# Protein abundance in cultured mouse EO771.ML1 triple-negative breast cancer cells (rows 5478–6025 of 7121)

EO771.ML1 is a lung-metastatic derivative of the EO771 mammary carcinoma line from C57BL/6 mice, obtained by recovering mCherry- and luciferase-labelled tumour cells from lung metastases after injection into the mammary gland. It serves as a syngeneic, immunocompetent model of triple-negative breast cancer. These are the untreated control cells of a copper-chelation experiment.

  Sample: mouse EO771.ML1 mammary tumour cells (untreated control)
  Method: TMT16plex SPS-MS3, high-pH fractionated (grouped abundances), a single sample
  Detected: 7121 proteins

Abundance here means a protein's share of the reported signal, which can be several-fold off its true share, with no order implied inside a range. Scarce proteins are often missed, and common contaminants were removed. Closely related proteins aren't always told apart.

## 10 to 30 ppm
  1110038F14Rik, UPF0488 protein C8orf33 homolog
  1110059E24Rik, Uncharacterized protein C9orf85 homolog
  2010300C02Rik, RIKEN cDNA 2010300C02 gene
  2410002F23Rik, 2410002F23Rik protein
  4632419I22Rik, 4632419I22Rik protein
  9430038I01Rik, MCG1046832, isoform CRA_d
  A630001G21Rik, A630001G21Rik protein
  AA467197, Expressed sequence AA467197
  Aagab, Alpha- and gamma-adaptin-binding protein p34
  Aar2, Uncharacterized protein
  Abcd1, ATP-binding cassette sub-family D member 1
  Abraxas1, BRCA1-A complex subunit Abraxas 1
  Acd, Adrenocortical dysplasia
  Actr1b, Beta-centractin
  Adam15, Disintegrin and metalloproteinase domain-containing protein 15
  Adcy7, Adenylate cyclase
  Add3, Add3 protein
  Agpat1, 1-acyl-sn-glycerol-3-phosphate acyltransferase alpha
  Agpat3, 1-acyl-sn-glycerol-3-phosphate acyltransferase gamma
  Akr1b10, Aldo-keto reductase family 1, member B10 (aldose reductase)
  Akt3, RAC-gamma serine/threonine-protein kinase
  Aldh5a1, Succinate-semialdehyde dehydrogenase, mitochondrial
  Alg13, UDP-N-acetylglucosamine transferase subunit ALG13
  Alg3, Dol-P-Man:Man(5)GlcNAc(2)-PP-Dol alpha-1,3-mannosyltransferase
  Amd1, S-adenosylmethionine decarboxylase proenzyme 1
  Ammecr1, Nuclear protein AMMECR1
  Angptl2, Angiopoietin-related protein 2
  Ankrd49, Ankyrin repeat domain-containing protein 49
  Ankrd50, Ankyrin repeat domain 50
  Aox3, Aldehyde oxidase 1
  Ap4b1, AP complex subunit beta
  Apobec3, DNA dC->dU-editing enzyme APOBEC-3
  Aqp1, Aquaporin-1
  Arf2, ADP-ribosylation factor 2
  Arhgap11a, Rho GTPase-activating protein 11A
  Arhgap21, Rho GTPase-activating protein 21
  Arhgap29, Rho GTPase-activating protein 29
  Arhgap31, Rho GTPase-activating protein 31
  Arl13b, ADP-ribosylation factor-like protein 13B
  Arl15, ADP-ribosylation factor-like protein 15
  Arl2bp, ADP-ribosylation factor-like protein 2-binding protein
  Atg16l2, Protein Atg16l2
  Atp5sl, Distal membrane-arm assembly complex protein 2
  Atxn1l, Ataxin-1-like
  AW555464, AW555464 protein
  B230219D22Rik, UPF0461 protein C5orf24 homolog
  Banp, Protein BANP
  Bap1, Ubiquitin carboxyl-terminal hydrolase BAP1
  BC017647, Protein FAM222B
  Bcl2l1, Bcl-2-like protein 1
  Bcl2l11, Bcl-2-like protein 11
  Bet1, BET1 homolog
  Bicra, BRD4-interacting chromatin-remodeling complex-associated protein
  Bloc1s1, Biogenesis of lysosome-related organelles complex 1 subunit 1
  Bloc1s2, Biogenesis of lysosome-related organelles complex 1 subunit 2
  Bloc1s4, Biogenesis of lysosome-related organelles complex 1 subunit 4
  Bola1, BolA-like protein 1
  Borcs6, BLOC-1-related complex subunit 6
  Brd9, Bromodomain-containing protein 9
  Bsdc1, BSD domain-containing protein 1
  Btd, Biotinidase
  C1d, Nuclear nucleic acid-binding protein C1D
  C1galt1, Glycoprotein-N-acetylgalactosamine 3-beta-galactosyltransferase 1
  C1galt1c1, C1GALT1-specific chaperone 1
  C9orf72, Guanine nucleotide exchange factor C9orf72 homolog
  Cacul1, 2700078E11Rik protein
  Camkk2, Calcium/calmodulin-dependent protein kinase kinase 2
  Cant1, Soluble calcium-activated nucleotidase 1
  Ccdc117, Coiled-coil domain-containing protein 117
  Ccdc127, Coiled-coil domain-containing protein 127
  Ccdc167, Coiled-coil domain-containing protein 167
  Ccdc97, Coiled-coil domain-containing protein 97
  Ccnc, Ccnc protein
  Ccnd2, Ccnd2 protein
  Ccser2, Serine-rich coiled-coil domain-containing protein 2
  Cct6b, T-complex protein 1 subunit zeta-2
  Cd109, CD109 antigen
  Cd302, CD302 antigen
  Cdc34, Ubiquitin-conjugating enzyme E2 R1
  Cdca7, Cell division cycle-associated protein 7
  Cdk19, Protein kinase domain-containing protein
  Cdk5rap1, Mitochondrial tRNA methylthiotransferase CDK5RAP1
  Cdt1, DNA replication factor Cdt1
  Cenpi, Uncharacterized protein
  Cep152, Centrosomal protein of 152 kDa
  Cercam, Cerebral endothelial cell adhesion molecule
  Cgrrf1, Cell growth regulator with RING finger domain protein 1
  Chkb, Choline/ethanolamine kinase
  Chrac1, Chromatin accessibility complex protein 1
  Chrm4, Muscarinic acetylcholine receptor
  Chst12, Carbohydrate sulfotransferase 12
  Ciao2a, Cytosolic iron-sulfur assembly component 2A
  Cic, Protein capicua homolog
  Cks2, Cyclin-dependent kinases regulatory subunit
  Clasrp, CLK4-associating serine/arginine rich protein
  Clec1a, C-type lectin domain family 1 member A
  Clspn, Claspin
  Cluap1, Clusterin-associated protein 1
  Cmbl, Carboxymethylenebutenolidase homolog
  Cmpk2, UMP-CMP kinase 2, mitochondrial
  Cmtm6, CKLF-like MARVEL transmembrane domain-containing protein 6
  Cmtr2, Cap-specific mRNA (nucleoside-2'-O-)-methyltransferase 2
  Cnot7, CCR4-NOT transcription complex subunit 7
  Cox17, Cytochrome c oxidase copper chaperone
  Crat, Carnitine O-acetyltransferase
  Crip1, Cysteine-rich protein 1
  Crip2, Cysteine-rich protein 2
  Cript, Cysteine-rich PDZ-binding protein
  Crls1, Cardiolipin synthase (CMP-forming)
  Cryzl2, Quinone oxidoreductase-like protein 2
  Csnk1e, Casein kinase I isoform epsilon
  Cthrc1, Collagen triple helix repeat containing 1
  Ctnna2, Catenin alpha-2
  Cyth3, Uncharacterized protein
  D17H6S53E, DNA segment, Chr 17, human D6S53E
  D17H6S56E-5, Envelope protein
  Daglb, Diacylglycerol lipase-beta
  Dbf4, Protein DBF4 homolog A
  Dcaf11, WD_REPEATS_REGION domain-containing protein
  Dctpp1, dCTP pyrophosphatase 1
  Dcun1d3, DCN1-like protein 3
  Ddx19b, DEAD (Asp-Glu-Ala-Asp) box polypeptide 19b
  Dedd, Death effector domain-containing protein
  Dennd4b, Dennd4b protein
  Derpc, Decreased expression in renal and prostate cancer protein
  Des, IF rod domain-containing protein
  Dna2, DNA replication ATP-dependent helicase/nuclease DNA2
  Dnaaf2, Protein kintoun
  Dnah14, Dynein, axonemal, heavy chain 14
  Dnajb2, DnaJ homolog subfamily B member 2
  Dnajb9, DnaJ homolog subfamily B member 9
  Dnajc24, DnaJ homolog subfamily C member 24
  Dpp7, Dipeptidyl peptidase 2
  Dtnbp1, Dysbindin
  Dtx2, Probable E3 ubiquitin-protein ligase DTX2
  Echdc2, Enoyl-CoA hydratase domain-containing protein 2, mitochondrial
  Edem2, ER degradation-enhancing alpha-mannosidase-like protein 2
  Eef1akmt4, EEF1A lysine methyltransferase 4
  Efemp2, EGF-containing fibulin-like extracellular matrix protein 2
  Eif2ak3, Eukaryotic translation initiation factor 2-alpha kinase 3
  Eif4ebp1, Eukaryotic translation initiation factor 4E-binding protein 1
  Elf4, ETS-related transcription factor Elf-4
  Eny2, Transcription and mRNA export factor ENY2
  Ephb4, Ephrin type-B receptor 4
  Erbb2, Receptor tyrosine-protein kinase erbB-2
  Ets1, Uncharacterized protein
  Eya3, Protein phosphatase EYA3
  Fabp3, Fatty acid-binding protein, heart
  Fadd, FAS-associated death domain protein
  Fam102b, Protein FAM102B
  Fam118a, Protein FAM118A
  Fam162a, Protein FAM162A
  Fam193b, Protein FAM193B
  Fam3a, Novel protein
  Fbln2, Fibulin 2, isoform CRA_b
  Fbn1, Mutant fibrillin-1
  Fbrs, Probable fibrosin-1
  Fbxl18, F-box domain-containing protein
  Fbxl8, F-box/LRR-repeat protein 8
  Fbxo7, F-box only protein 7
  Fbxo9, F-box only protein 9
  Fcf1, rRNA-processing protein FCF1 homolog
  Fcgrt, Fcgrt protein
  Fgd6, FYVE, RhoGEF and PH domain-containing protein 6
  Fmn1, Formin-1
  Foxj3, Forkhead box protein J3
  Frk, Tyrosine-protein kinase FRK
  Frs2, Fibroblast growth factor receptor substrate 2
  Fstl1, Follistatin-related protein 1
  Fv1, Friend virus susceptibility protein 1
  G6pc3, Glucose-6-phosphatase 3
  gag-pro-pol, Gag-pro-pol polyprotein
  Gan, Gigaxonin
  Gdap1l1, Ganglioside-induced differentiation-associated protein 1-like 1
  Get1, Guided entry of tail-anchored proteins factor 1
  Gfod1, Glucose-fructose oxidoreductase domain-containing protein 1
  Ggcx, Gamma-glutamyl carboxylase
  Gins2, DNA replication complex GINS protein PSF2
  Gm11639, Predicted gene 11639
  Gm14391, Predicted gene 14391
  Gm55359, Predicted gene, 55359
  Gm561, Gene model 561, (NCBI)
  Gmnn, Geminin
  Gpalpp1, GPALPP motifs-containing protein 1
  Gpr108, Protein GPR108
  Gprc5a, Retinoic acid-induced protein 3
  Gps2, G protein pathway suppressor 2
  Grk5, G protein-coupled receptor kinase
  Gsdme, Gasdermin-E
  Gstcd, Glutathione S-transferase C-terminal domain-containing protein
  Gstt3, Glutathione S-transferase theta-3
  Gtf2a2, Transcription initiation factor IIA subunit 2
  Gtf2h2, General transcription factor IIH subunit
  H2afy3, Histone H2A
  H2ax, Histone H2AX
  Haus2, HAUS augmin-like complex subunit 2
  Hebp2, Heme-binding protein 2
  Hexim2, Protein HEXIM2
  Hgsnat, Heparan-alpha-glucosaminide N-acetyltransferase
  Hic1, Hypermethylated in cancer 1 protein
  Hist1h3h, Histone H3
  Hmgn1, Uncharacterized protein
  Hmgn3, High mobility group nucleosome-binding domain-containing protein 3
  Homer1, Homer protein homolog 1
  Hras, GTPase HRas
  Hsdl1, Inactive hydroxysteroid dehydrogenase-like protein 1
  Hvcn1, Voltage-gated hydrogen channel 1
  Icam2, Intercellular adhesion molecule 2
  Icosl, Icos ligand
  Ifi44, Interferon-induced protein 44
  Ift20, Intraflagellar transport protein 20 homolog
  Ift74, Intraflagellar transport protein 74 homolog
  Ing5, Inhibitor of growth protein 5
  Iqsec2, IQ motif and SEC7 domain-containing protein 2
  Irak4, Interleukin-1 receptor-associated kinase 4
  Irgm2, Immunity-related GTPase family M protein 2
  Isca1, Iron-sulfur cluster assembly 1 homolog, mitochondrial
  Isg15, G1p2 protein
  Jade1, Protein Jade-1
  Junb, Jun-B oncogene
  Kansl1, KAT8 regulatory NSL complex subunit 1
  Kat5, Histone acetyltransferase
  Katnbl1, KATNB1-like protein 1
  Kctd9, BTB/POZ domain-containing protein KCTD9
  Kdm4b, Lysine-specific demethylase 4B
  Kdm5b, Lysine-specific demethylase 5B
  Kgd4, Alpha-ketoglutarate dehydrogenase component 4
  Kiaa2013, Uncharacterized protein KIAA2013
  Kif18a, Kinesin-like protein KIF18A
  Kif18b, Kinesin-like protein KIF18B
  Kif21a, Uncharacterized protein
  Klf5, Krueppel-like factor 5
  Klhdc10, Kelch domain-containing protein 10
  Kmt2b, Histone-lysine N-methyltransferase 2B
  Kptn, KICSTOR complex protein kaptin
  Large, Like-glycosyltransferase
  Lats2, Serine/threonine-protein kinase LATS2
  Layn, Layilin
  Lgmn, Legumain
  Limd2, LIM domain-containing protein 2
  Lmf2, Lipase maturation factor 2
  Lmtk2, Serine/threonine-protein kinase LMTK2
  Loxl2, Lysyl oxidase homolog 2
  Lrp5, Low-density lipoprotein receptor-related protein 5
  Lrrc1, Leucine-rich repeat-containing protein 1
  Lrrc14, Leucine-rich repeat-containing protein 14
  Lrrfip2, Leucine-rich repeat flightless-interacting protein 2
  Lsm1, Uncharacterized protein
  Lsm10, U7 snRNA-associated Sm-like protein LSm10
  Lsm14a, Protein LSM14 homolog A
  Lsm5, U6 snRNA-associated Sm-like protein LSm5
  Lyrm7, Complex III assembly factor LYRM7
  Lysmd3, LysM and putative peptidoglycan-binding domain-containing protein 3
  Maco1, Macoilin
  Mafg, Transcription factor MafG
  Mafk, V-maf musculoaponeurotic fibrosarcoma oncogene family, protein K (Avian)
  Man2c1, Alpha-mann_mid domain-containing protein
  Manbal, Protein MANBAL
  Map3k1, Mitogen-activated protein kinase kinase kinase 1
  Map4k1, Non-specific serine/threonine protein kinase
  Mapre3, Microtubule-associated protein
  March5, MCG13921, isoform CRA_b
  Marf1, Meiosis regulator and mRNA stability factor 1
  Mbip, MAP3K12-binding inhibitory protein 1
  Mboat7, Membrane-bound acylglycerophosphatidylinositol O-acyltransferase MBOAT7
  Mcam, Cell surface glycoprotein MUC18
  Mcm10, Protein MCM10 homolog
  Mcoln1, Mucolipin-1
  Mdp1, Magnesium-dependent phosphatase 1
  Meaf6, Chromatin modification-related protein MEAF6
  Med18, Mediator of RNA polymerase II transcription subunit 18
  Med26, Mediator of RNA polymerase II transcription subunit 26
  Med31, Mediator of RNA polymerase II transcription subunit 31
  Mef2d, Myocyte-specific enhancer factor 2D
  Metap1d, Methionine aminopeptidase 1D, mitochondrial
  Mfap3, Microfibril-associated glycoprotein 3
  Mfsd14b, Hippocampus abundant transcript-like protein 1
  Mgst3, Glutathione S-transferase 3, mitochondrial
  Micos13, MICOS complex subunit MIC13
  Miga2, Mitoguardin 2
  Mllt10, Protein AF-10
  Mlx, MAX-like protein X, isoform CRA_b
  Mmab, Corrinoid adenosyltransferase
  Mnt, Max-binding protein MNT
  Mocs2, Molybdopterin synthase catalytic subunit
  Mon1a, Vacuolar fusion protein MON1 homolog A
  Mon1b, Vacuolar fusion protein MON1 homolog B
  Mpc2, Mitochondrial pyruvate carrier 2
  Mpg, Uncharacterized protein
  Mpv17, Protein Mpv17
  Mpzl1, Myelin protein zero-like protein 1
  Mras, Ras-related protein M-Ras
  Mrpl17, Large ribosomal subunit protein bL17m
  Mrpl53, Large ribosomal subunit protein mL53
  Msi2, RNA-binding protein Musashi homolog 2
  Msl3, MSL complex subunit 3
  Mtbp, Mdm2-binding protein
  Mterf4, Transcription termination factor 4, mitochondrial
  Mtfr1l, Mitochondrial fission regulator 1-like
  Mtg1, Mitochondrial ribosome-associated GTPase 1
  Mtif3, Mitochondrial translational initiation factor 3
  Mtres1, Mitochondrial transcription rescue factor 1
  Mtrf1l, Peptide chain release factor 1-like, mitochondrial
  Mtrfr, Mitochondrial translation release factor in rescue
  Myadm, Myadm protein
  Myo9a, Unconventional myosin-IXa
  Mysm1, Deubiquitinase MYSM1
  Nbeal2, Nbeal2 protein
  Ncoa6, Uncharacterized protein
  Ndel1, Nuclear distribution protein nudE-like 1
  Ndfip2, NEDD4 family-interacting protein 2
  Ndor1, NADPH-dependent diflavin oxidoreductase 1
  Ndufaf3, NADH dehydrogenase [ubiquinone] 1 alpha subcomplex assembly factor 3
  Ndufaf5, Arginine-hydroxylase NDUFAF5, mitochondrial
  Ndufb4, NADH dehydrogenase [ubiquinone] 1 beta subcomplex subunit 4
  Nf2, Merlin
  Nfatc3, Nuclear factor of activated T-cells, cytoplasmic 3
  Nfya, Nuclear transcription factor Y subunit alpha
  Ngef, Ephexin-1
  Nhlrc3, NHL repeat-containing protein 3
  Nhsl1, NHS-like protein 1
  Nktr, NK-tumor recognition protein
  Nsl1, Kinetochore-associated protein NSL1 homolog
  Nudt4, Nudix (Nucleoside diphosphate linked moiety X)-type motif 4, isoform CRA_b
  Oaf, Out at first protein homolog
  Ociad2, OCIA domain-containing protein 2
  Ocrl, Inositol polyphosphate 5-phosphatase OCRL
  Olfm1, Noelin
  Orc6, Origin recognition complex subunit 6
  Ostc, Oligosaccharyltransferase complex subunit OSTC
  Paat, ATPase PAAT
  Papd7, Terminal nucleotidyltransferase 4A
  Pdcd5, Programmed cell death protein 5
  Pdk2, [Pyruvate dehydrogenase (acetyl-transferring)] kinase isozyme 2, mitochondrial
  Pef1, Peflin
  Pex13, Peroxisomal membrane protein PEX13
  Pfkfb4, 6-phosphofructo-2-kinase/fructose-2,6-bisphosphatase 4
  Phaf1, Phagosome assembly factor 1
  Phf15, E3 ubiquitin-protein ligase Jade-2
  Phf20l1, PHD finger protein 20-like protein 1
  Phka1, Phosphorylase b kinase regulatory subunit
  Phospho2, Pyridoxal phosphate phosphatase PHOSPHO2
  Phykpl, 5-phosphohydroxy-L-lysine phospho-lyase
  Pias2, E3 SUMO-protein ligase PIAS2
  Pkd2, Polycystin-2
  Pla2g15, Lysosomal phospholipase A and acyltransferase
  Plekha1, Pleckstrin homology domain-containing family A member 1
  Plekhf1, Pleckstrin homology domain-containing family F member 1
  Plgrkt, Plasminogen receptor (KT)
  Pole4, DNA polymerase epsilon subunit 4
  Polr3d, DNA-directed RNA polymerase III subunit RPC4
  Polr3f, DNA-directed RNA polymerase III subunit RPC6
  Polr3h, DNA-directed RNA polymerase III subunit RPC8
  Pop7, Ribonuclease P protein subunit p20
  Ppip5k1, Inositol hexakisphosphate and diphosphoinositol-pentakisphosphate kinase 1
  Ppp1r14b, Protein phosphatase 1 regulatory subunit 14B
  Ppp1r37, Protein phosphatase 1 regulatory subunit 37
  Ppp2r3c, Serine/threonine-protein phosphatase 2A regulatory subunit B'' subunit gamma
  Ppp3cb, Serine/threonine-protein phosphatase
  Ppt1, Palmitoyl-protein thioesterase
  Pptc7, Protein phosphatase PTC7 homolog
  Prdm10, PR domain zinc finger protein 10
  Prdm5, PR domain zinc finger protein 5
  Prnp, Major prion protein
  Psd4, PH and SEC7 domain-containing protein 4
  Psmg4, Proteasome assembly chaperone 4
  Ptbp3, Polypyrimidine tract-binding protein 3
  Pten, Mitochondrial PTENalpha
  Ptp4a1, Protein tyrosine phosphatase type IVA 1
  Ptpn7, Uncharacterized protein
  Pvrl2, Ig-like domain-containing protein
  Pygo2, Pygopus 2
  Pym1, Partner of Y14 and mago
  Qpctl, Glutaminyl-peptide cyclotransferase-like protein
  R3hcc1l, Coiled-coil domain-containing protein R3HCC1L
  Rab28, Ras-related protein Rab-28
  Rab2b, Ras-related protein Rab-2B
  Rab3il1, Guanine nucleotide exchange factor for Rab-3A
  Rab43, Ras-related protein Rab-43
  Rab5if, GEL complex subunit OPTI
  Rab7l1, Ras-related protein Rab-7L1
  Rad9a, Cell cycle checkpoint control protein RAD9A
  Raet1e, Retinoic acid early transcript 1E
  Ralgapa2, Ral GTPase-activating protein subunit alpha-2
  Ranbp6, Ran-binding protein 6
  Rap2a, Ras-related protein Rap-2a
  Rassf3, Ras association domain-containing protein 3
  Rassf5, Ras association domain-containing protein 5
  Rassf8, Ras association domain-containing protein 8
  Rb1, Retinoblastoma-associated protein
  Rbm12b1, RNA-binding protein 12B-A
  Rbp7, Retinoid-binding protein 7
  Rbpms2, RNA-binding protein with multiple-splicing 2
  Relb, Relb protein
  Repin1, Replication initiator 1
  Rfwd2, Ring finger and WD repeat domain 2
  Rfx7, DNA-binding protein RFX7
  Rgs10, Regulator of G-protein signalling 10
  Rgs14, Regulator of G-protein signaling 14
  Rgs19, Regulator of G-protein-signaling 19
  Rhbdf1, Inactive rhomboid protein 1
  Rit1, GTP-binding protein Rit1
  Rmnd1, Required for meiotic nuclear division protein 1 homolog
  Rnf123, E3 ubiquitin-protein ligase RNF123
  Rnf24, Ring finger protein 24
  Rnf6, E3 ubiquitin-protein ligase RNF6
  Rpl22l1, MCG16976, isoform CRA_c
  Rplp1, Large ribosomal subunit protein P1
  Rpp14, Ribonuclease P protein subunit p14
  Rps19bp1, Active regulator of SIRT1
  Rps6kc1, Ribosomal protein S6 kinase delta-1
  Rrm2b, Ribonucleoside-diphosphate reductase subunit M2 B
  Rtn1, Reticulon
  Rtn4ip1, Reticulon 4 interacting protein 1
  Rttn, Rotatin
  Rwdd1, RWD domain-containing protein 1
  Samtor, S-adenosylmethionine sensor upstream of mTORC1
  Scara3, Scavenger receptor class A member 3
  Scarb1, Scavenger receptor class B member 1
  Scd1, Acyl-CoA desaturase 1
  Selenot, Thioredoxin reductase-like selenoprotein T
  Sema7a, Semaphorin-7A
  Sephs2, Selenide, water dikinase 2
  Septin4, Septin-4
  Sgcb, Beta-sarcoglycan
  Sgtb, Small glutamine-rich tetratricopeptide repeat-containing protein beta
  Shoc2, Shoc2 protein
  Shroom4, Protein Shroom4
  Sigmar1, Sigma non-opioid intracellular receptor 1
  Simc1, SUMO-interacting motif-containing protein 1
  Ska2, SKA complex subunit 2
  Slc17a5, Sialin
  Slc19a2, Thiamine transporter 1
  Slc23a2, Solute carrier family 23 member 2
  Slc25a21, Mitochondrial 2-oxodicarboxylate carrier
  Slc35d1, Nucleotide sugar transporter SLC35D1
  Slc44a3, Choline transporter-like protein 3
  Slc9a6, Sodium/hydrogen exchanger
  Smn1, Tudor domain-containing protein
  Snrpf, Small nuclear ribonucleoprotein F
  Snx11, Sorting nexin-11
  Sorbs3, Sorbs3 protein
  Sox9, MKIAA4243 protein
  Spata2, Spermatogenesis-associated protein 2
  Spcs1, Signal peptidase complex subunit 1
  Spn, MCG145268, isoform CRA_a
  Sppl2a, Signal peptide peptidase-like 2A
  Srebf1, Sterol regulatory element-binding protein 1
  Srek1ip1, Protein SREK1IP1
  Srp19, Signal recognition particle 19, isoform CRA_c
  Srxn1, Sulfiredoxin-1
  Ssh3, Protein phosphatase Slingshot homolog 3
  Stat5b, Signal transducer and activator of transcription 5B
  Steap1, Dudulin
  Stk11ip, Serine/threonine-protein kinase 11-interacting protein
  Stk17b, Serine/threonine-protein kinase 17B
  Stk3, Serine/threonine-protein kinase 3
  Sugp2, SURP and G-patch domain-containing protein 2
  Sumf2, Inactive C-alpha-formylglycine-generating enzyme 2
  Szrd1, SUZ domain-containing protein 1
  Tada3, Transcriptional adapter 3
  Taf10, Transcription initiation factor TFIID subunit 10
  Taf7l2, Taf7l2
  Taok2, Serine/threonine-protein kinase TAO2
  Tbpl1, TATA box-binding protein-like 1
  Tbx15, T-box transcription factor TBX15
  Tcf7l2, HMG box domain-containing protein
  Tgif1, Homeobox domain-containing protein
  Them6, Protein THEM6
  Timm29, Mitochondrial import inner membrane translocase subunit Tim29
  Timmdc1, Complex I assembly factor TIMMDC1, mitochondrial
  Tinagl1, Tubulointerstitial nephritis antigen-like
  Tle6, Transducin-like enhancer protein 6
  Tm9sf1, Transmembrane 9 superfamily member
  Tmco6, Transmembrane and coiled-coil domain-containing protein 6
  Tmem11, Transmembrane protein 11, mitochondrial
  Tmem194, Nuclear envelope integral membrane protein 1
  Tmem201, Uncharacterized protein
  Tmem230, Transmembrane protein 230
  Tmem254a, Transmembrane protein 254
  Tmem41b, Transmembrane protein 41B
  Tmem68, DGAT1/2-independent enzyme synthesizing storage lipids
  Tnfrsf1a, TNF receptor superfamily, member 1A
  Tnks, Poly [ADP-ribose] polymerase tankyrase-1
  Tnrc6c, Trinucleotide repeat-containing gene 6C protein
  Tomm20, Mitochondrial import receptor subunit TOM20 homolog
  Top1mt, DNA topoisomerase I
  Top3a, DNA topoisomerase 3-alpha
  Tor2a, Torsin-2A
  Tor4a, Torsin-4A
  Tpgs1, Gene trap ROSA b-geo 22
  Tprkb, EKC/KEOPS complex subunit Tprkb
  Traip, E3 ubiquitin-protein ligase TRAIP
  Tram2, Translocating chain-associated membrane protein 2
  Trappc10, Trafficking protein particle complex subunit 10
  Trappc13, Trafficking protein particle complex subunit 13
  Trappc9, Trafficking protein particle complex subunit 9
  Trim27, Zinc finger protein RFP
  Trim37, E3 ubiquitin-protein ligase TRIM37
  Trpc4ap, Short transient receptor potential channel 4-associated protein
  Tsc1, Hamartin
  Tsen2, tRNA-splicing endonuclease subunit Sen2
  Tspan4, Tetraspanin-4
  Ttc14, Tetratricopeptide repeat protein 14
  Ttc39c, Tetratricopeptide repeat protein 39C
  Txndc12, Thioredoxin domain-containing protein 12
  Tyw3, tRNA wybutosine-synthesizing protein 3 homolog
  Ube2b, Ubiquitin-conjugating enzyme E2 B
  Ube2q2, Ubiquitin-conjugating enzyme E2 Q2
  Ube2t, Ubiquitin-conjugating enzyme E2 T
  Ube4a, Ubiquitin conjugation factor E4 A
  Ubn1, Ubinuclein-1
  Ubn2, Ubinuclein-2
  Ufc1, Ubiquitin-fold modifier-conjugating enzyme 1
  Ugcg, Ceramide glucosyltransferase
  Uhrf1bp1, UHRF1 (ICBP90)-binding protein 1
  Unc93b1, Protein unc-93 homolog B1
  Uros, Uroporphyrinogen III synthase, isoform CRA_b
  Usp27x, Ubiquitin carboxyl-terminal hydrolase
  Usp42, Ubiquitin carboxyl-terminal hydrolase 42
  Usp45, Ubiquitin carboxyl-terminal hydrolase 45
  Usp6nl, USP6 N-terminal-like protein
  Vcan, Versican core protein
  Vezf1, Vascular endothelial zinc finger 1
  Vezt, Vezatin
  Vma12, Vacuolar ATPase assembly protein VMA12
  Vps13b, Intermembrane lipid transfer protein VPS13B
  Vps9d1, VPS9 domain-containing protein 1
  Wdr13, WD repeat-containing protein 13
  Wdr41, WD repeat-containing protein 41
  Wdr54, WD repeat-containing protein 54
  Yif1b, Protein YIF1B
  Zbtb14, Zinc finger and BTB domain-containing protein 14
  Zbtb45, Zinc finger and BTB domain-containing protein 45
  Zcchc24, Zinc finger CCHC domain-containing protein 24
  Zcchc4, rRNA N(6)-adenosine-methyltransferase ZCCHC4
  Zcchc7, Zinc finger CCHC domain-containing protein 7
  Zfand1, AN1-type zinc finger protein 1
  Zfp36l1, Zfp36l1 protein
  Zfp97, DNA-binding protein
  Zfyve1, Zinc finger FYVE domain-containing protein 1
  Zhx3, Zinc fingers and homeoboxes 3
  Zmat3, Zinc finger matrin type 3
  Zmym3, Zinc finger MYM-type protein 3
  Znhit3, Zinc finger HIT domain-containing protein 3
  Znrf2, E3 ubiquitin-protein ligase ZNRF2
  Znrf3, E3 ubiquitin-protein ligase ZNRF3
  Zrsr2, U2 small nuclear ribonucleoprotein auxiliary factor 35 kDa subunit-related protein 2